Naip2 (Baculoviral IAP repeat-containing protein 1b), Mus musculus [Q9QUK4]

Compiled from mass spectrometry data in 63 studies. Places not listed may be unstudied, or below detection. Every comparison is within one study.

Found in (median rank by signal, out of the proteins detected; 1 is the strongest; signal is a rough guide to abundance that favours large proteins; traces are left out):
  blood myeloid cells: rank 790 of 6000 (1 study)
  cardiomyocytes: rank 470 of 910 (1 study)
  spinal cord macrophages: rank 1600 of 8400 (1 study)
  alveolar macrophages: rank 1300 of 4000 (1 study)
  bone marrow neutrophils: rank 1500 of 4200 (1 study)
  Hoxb8-derived neutrophils: rank 1500 of 3900 (1 study)
  AML cells: rank 1800 of 5600 (1 study)
  cultured microglia: rank 2200 of 7000 (1 study)
  preosteoclasts: rank 2100 of 5600 (1 study)
  lung neutrophils: rank 2000 of 4000 (2 studies, 1400 to 2600)
  colon epithelial cells: rank 2800 of 7300 (2 studies, 2400 to 3300)
  peritoneal macrophages: rank 2800 of 6800 (1 study)
  bone marrow monocytes: rank 2300 of 4100 (1 study)
  Hoxb8-derived macrophages: rank 2700 of 5100 (2 studies, 2700 to 2800)
  colon epithelium (Mus musculus with Citrobacter rodentium): rank 3200 of 6300 (1 study)
  distal colon: rank 3200 of 6000 (1 study)
  proximal colon: rank 3200 of 5900 (1 study)
  spleen: rank 3800 of 8300 (3 studies, 3700 to 4300)
  ileum: rank 3300 of 6100 (1 study)
  bone marrow-derived macrophages: rank 3500 of 6300 (5 studies, 1900 to 4700)
  blood progenitor cells: rank 4000 of 8300 (1 study)
  liver sinusoidal endothelial cells: rank 3600 of 6500 (1 study)
  colon: rank 4300 of 8800 (3 studies, 3200 to 5600)
  microglia: rank 3700 of 6700 (6 studies, 2600 to 6100)
  cortical GFP-negative cells: rank 3200 of 4700 (1 study)
  colon (Mus musculus with Citrobacter rodentium): rank 3200 of 4700 (1 study)
  intestine: rank 3600 of 6000 (2 studies, 2000 to 5200)
  adipose tissue: rank 3800 of 6500 (1 study)
  Hepa 1-6 cells: rank 4100 of 7800 (1 study)
  ML-1 cells: rank 4000 of 7100 (1 study)
  BV-2 cells: rank 4100 of 7100 (2 studies, 3800 to 4400)
  CD8+ T cells: rank 3900 of 6500 (1 study)
  N9 microglia: rank 4000 of 6300 (1 study)
  splenic red pulp macrophages: rank 4100 of 6400 (1 study)
  hippocampal neurons: rank 4600 of 8000 (1 study)
  NSC-34 cells: rank 4200 of 6300 (1 study)
  MutuDC cells: rank 4300 of 6400 (1 study)
  IMG microglial cells: rank 4900 of 8100 (1 study)
  jejunum: rank 4800 of 7600 (2 studies, 3700 to 6000)
  bone marrow inflammatory monocytes: rank 4600 of 6700 (1 study)
  visceral adipose tissue: rank 5500 of 8700 (1 study)
  subcutaneous adipose tissue: rank 5800 of 8700 (1 study)

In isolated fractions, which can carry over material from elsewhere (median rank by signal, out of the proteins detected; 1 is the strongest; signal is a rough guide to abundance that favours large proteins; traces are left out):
  liver, extracellular matrix: rank 340 of 2800 (1 study)

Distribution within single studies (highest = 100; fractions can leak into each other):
  cultured microglia 100, BV-2 cells 19, microglia 18

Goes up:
  mouse Ba/F3 cells expressing FLT3-ITD with the insertion in the juxtamembrane domain | quizartinib (24 h) vs untreated | 1.5× (n=4)
  cytoplasmic fraction of bone marrow cells from INR leukemic mice co-cultured with bone marrow endothelial cells | Compound 27 Elovl1 inhibitor (5 days) vs vehicle | 1.6× (n=3)
  membrane fraction of bone marrow cells from INR leukemic mice co-cultured with bone marrow endothelial cells | Compound 27 Elovl1 inhibitor (7 days) vs vehicle | 1.6× (n=3)
  decellularized extracellular matrix of colon from mice | DSS colitis day 10 vs healthy | 1.7× (n=5)
  neutrophils differentiated from mouse Hoxb8 cells for 4 days vs mouse Hoxb8 cell-derived progenitors, before differentiation | day 4 neutrophils vs day 0 progenitors, control cells | 9.8× (n=3)
  mini-gut organoids grown from mouse Lgr5+ intestinal stem cells in Matrigel | differentiated enterocyte-like state (Wnt inhibition with IWP-2) vs crypt-like state (Wnt stimulation with CHIR99021) | 2.2× (n=3)
  mini-gut organoids grown in Matrigel from mouse Lgr5+ intestinal stem cells | differentiated (Wnt inhibition, IWP-2) vs crypt-like (Wnt stimulation, CHIR99021) | 2.2× (n=3)
  livers of 5-week-old HyD-LIR flox/flox mice | hepatocyte-specific HyD-LIR-Venus expression (Alb-Cre) vs HyD-LIR flox/flox control without Cre | 8.9×
  cytoplasmic fraction of livers from 3-month-old C57BL/6 mice | hepatocyte-specific Atg7 knockout vs control | 12×
  cytoplasmic fraction of livers from 3-month-old C57BL/6 mice | hepatocyte Atg7 knockout with p62 S351A vs control | 3.3×
  lung tissue of mice | bleomycin-induced fibrosis at day 28 vs healthy day 0 | 2.2× (n=4)
  right ventricle of mice | Pkp2 conditional knockout vs control | 3.6× (n=5)

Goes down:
  FACS-sorted blood progenitor cells from mice | GATA-2 -77 enhancer mutant vs wild type | 1.6× (n=3)
  EpCAM+ colonic epithelial cells sorted from distal colon of C57BL/6 mice | wild-type C. rodentium-attached cells (6 dpi) vs uninfected | 4.1× (n=3)
  EpCAM+ colonic epithelial cells sorted from distal colon of C57BL/6 mice | CRM12 C. rodentium-attached cells (6 dpi) vs uninfected | 1.6× (n=3)
  EpCAM+ colonic epithelial cells sorted from distal colon of C57BL/6 mice | C. rodentium-attached vs non-attached cells, wild-type infection at 6 dpi | 1.9× (n=3)
  cytoplasmic fraction of livers from 3-month-old C57BL/6 mice | p62 S351A knock-in vs p62 wild type, both with hepatocyte Atg7 knockout | 4.7×
  cytoplasmic fraction of livers from 3-month-old C57BL/6 mice | p62 T352A knock-in vs p62 wild type, both with hepatocyte Atg7 knockout | 11×

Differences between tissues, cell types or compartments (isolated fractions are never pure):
  Mus musculus | GFP-positive interneurons vs GFP-negative cells, both sham | 2.3× higher (n=6)